**TTC9 (Tetratricopeptide repeat protein 9A) in Homo sapiens**

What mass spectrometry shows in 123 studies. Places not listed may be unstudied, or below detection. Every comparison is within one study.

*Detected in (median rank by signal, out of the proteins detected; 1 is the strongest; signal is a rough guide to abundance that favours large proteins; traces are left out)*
  HPAF-II cells: rank 840 of 1900 (1 study)
  luminal progenitor cells: rank 1800 of 5800 (1 study)
  skeletal muscle: rank 1600 of 4600 (2 studies, 410 to 2800)
  uterine fluid: rank 1200 of 2400 (1 study)
  skin organoid epidermis: rank 2400 of 7100 (1 study)
  frontal cortex: rank 2200 of 5500 (2 studies, 1500 to 2900)
  esophageal epithelium: rank 1500 of 2500 (1 study)
  midbrain organoids: rank 2400 of 6300 (1 study)
  cortical plate: rank 1600 of 2600 (1 study)
  conventional CD4+ T cells: rank 1700 of 3000 (1 study)
  iPSC-derived neurons: rank 2700 of 6900 (3 studies, 2500 to 4600)
  prefrontal cortex: rank 3000 of 8500 (1 study)
  brain: rank 2000 of 3700 (2 studies, 1800 to 2200)
  esophagus: rank 2300 of 4700 (2 studies, 2100 to 2500)
  cortical organoids: rank 2600 of 6100 (1 study)
  tear fluid: rank 1900 of 3000 (5 studies, 870 to 2300)
  hippocampal graft (Homo sapiens with Mus musculus): rank 3000 of 7600 (1 study)
  CD3+ T cells: rank 1900 of 3100 (1 study)
  hippocampus: rank 2200 of 4100 (1 study)
  nasal epithelium ALI culture (Homo sapiens with Severe acute respiratory syndrome coronavirus 2): rank 2300 of 4300 (1 study)
  pancreatic cancer cell lines: rank 2100 of 3500 (1 study)
  nasal epithelium ALI culture: rank 2400 of 4300 (1 study)
  ABC-1 cells: rank 2100 of 3300 (1 study)
  iPSC-derived midbrain dopaminergic neurons: rank 3000 of 6800 (2 studies, 2300 to 3700)
  neurons: rank 2800 of 5800 (1 study)
  prostate cancer organoids: rank 3100 of 7100 (1 study)
  substantia nigra: rank 2600 of 5000 (2 studies, 2600 to 2700)
  telencephalic organoids: rank 2900 of 5900 (1 study)
  H441 cells: rank 3400 of 7700 (2 studies, 2400 to 4400)
  premotor cortex: rank 2300 of 3700 (1 study)
  bronchial epithelial cells (Homo sapiens with Severe acute respiratory syndrome coronavirus 2): rank 2900 of 5400 (1 study)
  double-positive cells: rank 3100 of 5800 (1 study)
  2-cell embryo: rank 3100 of 6100 (1 study)
  iPSC-derived dopaminergic neurons: rank 3800 of 8800 (1 study)
  low-grade serous ovarian carcinoma cell lines: rank 3000 of 5500 (1 study)
  induced neurons: rank 3600 of 7600 (3 studies, 2700 to 5100)
  temporal cortex: rank 3000 of 5300 (1 study)
  naive T cells: rank 3100 of 5400 (1 study)
  cerebral organoids: rank 3700 of 7500 (3 studies, 2000 to 5000)
  TT cells: rank 3800 of 8100 (1 study)
  tumor: rank 3500 of 6200 (1 study)
  T47D cells: rank 3700 of 6900 (1 study)
  bronchial epithelial cells (Homo sapiens with Severe acute respiratory syndrome-related coronavirus): rank 3300 of 5400 (1 study)
  perirhinal cortex: rank 3200 of 4900 (1 study)
  CD4+CCR6+ T cells: rank 3200 of 5000 (1 study)
  MFM223 and MDA-MB-231 cells: rank 3800 of 6900 (1 study)
  iPSC-derived astrocytes (Homo sapiens with JC polyomavirus): rank 4000 of 7600 (1 study)
  cerebral cortex: rank 3700 of 6200 (2 studies, 3200 to 4100)
  SW480 cells: rank 4300 of 8200 (2 studies, 3900 to 4600)
  neural progenitor cells: rank 3600 of 5700 (1 study)
  renal proximal tubular epithelial cells (Homo sapiens with BK polyomavirus): rank 3800 of 6400 (1 study)
  kidney tubular epithelial cells: rank 4600 of 9200 (1 study)
  tonsil: rank 3400 of 5000 (1 study)
  NCI-H1568 cells: rank 4100 of 7200 (1 study)
  entorhinal cortex: rank 3300 of 4800 (1 study)
  Merkel cell carcinoma xenograft tumor (Homo sapiens with Mus musculus): rank 5000 of 11000 (1 study)
  renal proximal tubular epithelial cells: rank 3900 of 6400 (1 study)
  retinal pigment epithelium: rank 4100 of 7100 (1 study)
  white matter: rank 4100 of 6900 (1 study)
  HEK293 cells: rank 4600 of 8700 (1 study)
  MDA-MB-231 cells: rank 4000 of 6500 (2 studies, 3600 to 4400)
  MCF-7 cells: rank 4400 of 7400 (3 studies, 4400 to 5400)
  TEX cells: rank 4200 of 6800 (1 study)
  A549 cells: rank 4700 of 7900 (1 study)
  jejunal enteroids: rank 4300 of 6700 (1 study)
  induced pluripotent stem cells: rank 4700 of 8000 (6 studies, 3800 to 5300)
  Jurkat cells: rank 4500 of 7200 (2 studies, 4500 to 4600)
  embryoid bodies: rank 5300 of 9500 (1 study)
  MCF7 and T47D cells: rank 4700 of 7400 (1 study)
  medulloblastoma: rank 5100 of 8200 (1 study)
  Calu-3 cells (Homo sapiens with Severe acute respiratory syndrome coronavirus 2): rank 4900 of 7500 (2 studies)
  medulloblastoma tumor: rank 5200 of 8300 (1 study)
  melanoma: rank 4900 of 7300 (1 study)
  MDA-MB-468 cells: rank 6000 of 11000 (1 study)
  SH-SY5Y cells: rank 5000 of 7500 (1 study)
  pancreatic neuroendocrine neoplasm: rank 4800 of 7000 (1 study)
  SW620 cells: rank 5200 of 7900 (1 study)
  mobilized peripheral blood CD34+ cells: rank 5400 of 8300 (1 study)
  lung: rank 5900 of 9800 (2 studies, 5400 to 6400)
  SNU-C5 cells (Homo sapiens with Escherichia coli): rank 6300 of 9100 (1 study)
  iPSC-derived cardiomyocytes: rank 6900 of 11000 (1 study)

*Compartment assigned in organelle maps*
  cytosol: NCI-H1975 cells, iNeurons

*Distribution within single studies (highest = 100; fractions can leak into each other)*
  bone cancer cell lines 100, breast cancer cell lines 90, autonomic ganglia cancer cell lines 76, pancreas cancer cell lines 65, down to pleura cancer cell lines 6
  HCC70 cells 100, HCC1954 cells 89, SK-BR-3 cells 79, LCC2 cells 58, down to BT-549 cells 29
  HCC1419 cells 100, T47D cells 84, HCC1143 cells 71, SUM149PT cells 68, down to MDA-MB-157 cells 35
  SUM185PE cells 100, MDA-MB-453 cells 70, HCC1599 cells 52, MDA-MB-468 cells 45, down to HCC2157 cells 22
  MHH-CALL-2 cells 100, TALL-104 cells 95, NALM-16 cells 79, ALL-SIL cells 79, down to SUP-B15 cells 8
  TT cells 100, COR-L24 cells 13, SU.86.86 cells 7

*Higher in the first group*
  SARS-CoV-2 infection vs mock, both vehicle-treated — primary normal human bronchial epithelial cells (NHBE) grown in culture — 1.7-fold (n=6)
  cortical organoids (IDMA medium) vs undifferentiated iPSCs — 10-week cortical organoids differentiated from human induced pluripotent stem cells vs human induced pluripotent stem cells (UCLiOO017-A-1 line) — 4.4-fold (n=3)
  cortical organoids (BrainPhys medium) vs undifferentiated iPSCs — 10-week cortical organoids differentiated from human induced pluripotent stem cells vs human induced pluripotent stem cells (UCLiOO017-A-1 line) — 3-fold (n=3)
  14 days of differentiation (PBS) vs undifferentiated — human neural stem cells differentiated in culture for 14 days vs human neural stem cells in culture — 3.1-fold (n=3)
  chronic heat stress 39 °C for 4 days vs 37 °C, Hsp90α knockout — human HEK293T cells — 2.1-fold (n=3)
  chronic heat stress 39 °C for 4 days vs 37 °C, Hsp90β knockout — human HEK293T cells — 2-fold (n=3)
  14 days on 2D polystyrene vs day 0 — CD34-positive hematopoietic stem cells from mobilized peripheral blood of healthy donors, expanded in vitro — 1.9-fold (n=4)
  14 days on 3D PDMS scaffolds vs day 0 — CD34-positive hematopoietic stem cells from mobilized peripheral blood of healthy donors, expanded in vitro — 1.9-fold (n=4)
  day 14 of neuronal induction vs undifferentiated iPSCs — human iPSC-derived cells carrying doxycycline-inducible NGN2, cultured feeder-free — 2.2-fold (n=3)
  iPSC 201B7 vs parental dermal fibroblasts — human induced pluripotent stem cells 201B7 vs human dermal fibroblasts HDF1388 in culture — quantified only in iPSC (n=3)
  day 17 of differentiation vs day 0 — human induced pluripotent stem cells differentiated into keratinocytes in culture — 3.7-fold (n=5)
  day 14 of neuronal differentiation vs undifferentiated iPSCs — human KOLF2.1J iPSCs differentiated into neurons in culture — 2.2-fold (n=5)
  day 21 of neuronal differentiation vs undifferentiated iPSCs — human KOLF2.1J iPSCs differentiated into neurons in culture — 3.6-fold (n=5)
  day 28 of neuronal differentiation vs undifferentiated iPSCs — human KOLF2.1J iPSCs differentiated into neurons in culture — 4.5-fold (n=5)
  differentiation day 4 (96 h) vs proliferating myoblasts (day -1) — immortalized human KM155C25 skeletal muscle satellite cells — 1.6-fold (n=3)
  STARD7 shRNA knockdown vs control shRNA — human MCF7 breast cancer cells — 2.3-fold (n=3)
  long-term estrogen-deprived (LTED) vs parental, both serum-starved and unstimulated — human MCF7 breast cancer cells — 4.6-fold (n=3)
  tamoxifen-resistant (TAMR) vs parental, both serum-starved and unstimulated — human MCF7 breast cancer cells — 6.6-fold (n=3)
  long-term estrogen-deprived (LTED) cells in their own estrogen-free medium vs parental cells in normal medium — human MCF7 breast cancer cells — 4-fold (n=3)
  tamoxifen-resistant (TAMR) cells with 4-hydroxytamoxifen vs parental cells in normal medium — human MCF7 breast cancer cells — 4.7-fold (n=3)
  long-term estrogen deprivation vs parental regular medium — human MCF7 breast cancer cells — 6-fold (n=3)
  IGF1 supplementation vs none, day 3 of differentiation — primary human myotubes differentiated in culture from skeletal muscle myoblasts in serum-free medium — 1.5-fold (n=4)
  IGF1 supplementation vs none, day 9 of differentiation — primary human myotubes differentiated in culture from skeletal muscle myoblasts in serum-free medium — 1.5-fold (n=4)
  day 10 vs day 1 of differentiation, without IGF1 — primary human myotubes differentiated in culture from skeletal muscle myoblasts in serum-free medium — 3.6-fold (n=4)
  day 10 vs day 1 of differentiation, with IGF1 — primary human myotubes differentiated in culture from skeletal muscle myoblasts in serum-free medium — 5.4-fold (n=4)
  TGFb1 (20 ng/ml, 5 h) vs untreated, both with control siRNA — conditioned medium of immortalized Duchenne muscular dystrophy human myotubes — 8-fold (n=3)
  day 120 vs day 40 in hSYN1::dTomato+ neurons — hSYN1::dTomato-positive cells FACS-sorted from telencephalic organoids grown from human H9 dual reporter stem cells — 1.5-fold (n=3)
  differentiated vs undifferentiated, wild type — human SH-SY5Y neuroblastoma cells — quantified only in Diff WT (n=3)
  FT671 vs DMSO, undifferentiated — human SH-SY5Y neuroblastoma cells — 5-fold (n=3)
  hypoxia vs normoxia, both at pH 6.4 — human SW1222 colorectal cancer cells — 1.5-fold (n=3)
  acidic pH 6.4 vs pH 7.4, both in hypoxia — human SW1222 colorectal cancer cells — 2.2-fold (n=3)
  day 90 vs day 60 — intact dorsal forebrain-enriched telencephalic organoids grown from human H9 embryonic stem cells — 1.7-fold (n=3)
  2% DMSO vs N2B27 medium without DMSO — human naive pluripotent stem cells differentiated in 2D culture toward trophectoderm — 4.5-fold

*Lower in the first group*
  influenza A virus infection (18 h) vs mock — human A549 cells — 2.5-fold (n=3)
  EBV infection (2 days) vs uninfected — primary B cells isolated from human peripheral blood and cultured — 2.2-fold (n=3)
  EBV infection (4 days) vs uninfected — primary B cells isolated from human peripheral blood and cultured — 4-fold (n=3)
  EBV infection (7 days) vs uninfected — primary B cells isolated from human peripheral blood and cultured — 4.1-fold (n=3)
  EBV infection (14 days) vs uninfected — primary B cells isolated from human peripheral blood and cultured — 4.1-fold (n=3)
  EBV infection (28 days) vs uninfected — primary B cells isolated from human peripheral blood and cultured — 3.6-fold (n=3)
  embryoid bodies vs iPSCs — embryoid bodies differentiated from human hi12 iPSCs vs human hi12 induced pluripotent stem cells — 1.6-fold (n=3)
  embryoid body differentiation vs undifferentiated stem cells — embryoid bodies differentiated from human H9 embryonic stem cells vs human H9 embryonic stem cells — 1.7-fold (n=3)
  Barrett's esophagus vs normal esophagus — esophageal biopsies from humans — 3.5-fold (n=5)
  gefitinib-resistant HCC827/GR vs parental HCC827 — human HCC827 lung adenocarcinoma cells — quantified only in HCC827 parental (n=3)
  passage 0 vs day 17 of differentiation — human induced pluripotent stem cells differentiated into keratinocytes in culture — 12-fold (n=5)
  day 3 of neuronal differentiation vs undifferentiated iPSCs — human KOLF2.1J iPSCs differentiated into neurons in culture — 2.7-fold (n=5)
  day 7 of neuronal differentiation vs undifferentiated iPSCs — human KOLF2.1J iPSCs differentiated into neurons in culture — 1.7-fold (n=5)
  day 7 of differentiation vs day 0 iPSCs — human Ff-I01 iPSCs differentiated into hepatocyte-like cells in 2D culture — 3.8-fold (n=3)
  day 9 of differentiation vs day 0 iPSCs — human Ff-I01 iPSCs differentiated into hepatocyte-like cells in 2D culture — 3.8-fold (n=3)
  day 11 of differentiation vs day 0 iPSCs — human Ff-I01 iPSCs differentiated into hepatocyte-like cells in 2D culture — 5.2-fold (n=3)
  day 13 of differentiation vs day 0 iPSCs — human Ff-I01 iPSCs differentiated into hepatocyte-like cells in 2D culture — 5.8-fold (n=3); this study has 2 more such comparisons
  SW620 vs SW480 cells — human SW620 colorectal adenocarcinoma cells vs human SW480 colorectal adenocarcinoma cells — 1.5-fold (n=3)

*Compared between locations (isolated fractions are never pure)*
  nucleus vs cytosol, resting cells — Homo sapiens CD4+ T cells — 3.6-fold lower (n=3)
  membrane/organelle fraction vs cytosol, resting cells — Homo sapiens CD4+ T cells — 2.8-fold lower (n=3)
  FOXJ1-positive vs FOXJ1-negative epithelium — laser-microdissected epithelial cells from human fallopian tube lesions and high-grade serous carcinoma — 1.7-fold higher (n=25)
  hSYN1::dTomato+ neurons vs SOX2::EGFP+ progenitors at day 40 — Homo sapiens — 1.6-fold higher (n=3)
  hSYN1::dTomato+ neurons vs SOX2::EGFP+ progenitors at day 60 — Homo sapiens — 1.9-fold higher (n=3)
  hSYN1::dTomato+ neurons vs SOX2::EGFP+ progenitors at day 90 — Homo sapiens — 1.7-fold higher (n=3)
  hSYN1::dTomato+ neurons vs SOX2::EGFP+ progenitors at day 120 — Homo sapiens — 2-fold higher (n=3)

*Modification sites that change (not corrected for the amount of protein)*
  S105 phosphorylation (Q92623): long-term estrogen-deprived (LTED) vs parental, both serum-starved and unstimulated — human MCF7 breast cancer cells — 5.4-fold higher (n=3)
  S105 phosphorylation (Q92623): tamoxifen-resistant (TAMR) vs parental, both serum-starved and unstimulated — human MCF7 breast cancer cells — 3.9-fold higher (n=3)
  S105 phosphorylation (Q92623): 4 days vs 0 min of differentiation — human pluripotent stem cells differentiating into cerebral organoids — 1.6-fold lower (n=4)
  S15 phosphorylation (Q92623): 10% serum (10 min) vs untreated — human DLD-1 cells — 1.9-fold lower (n=4)
  S15 phosphorylation (Q92623): 10% serum (10 min) vs untreated — human HaCaT cells — 2-fold lower (n=4)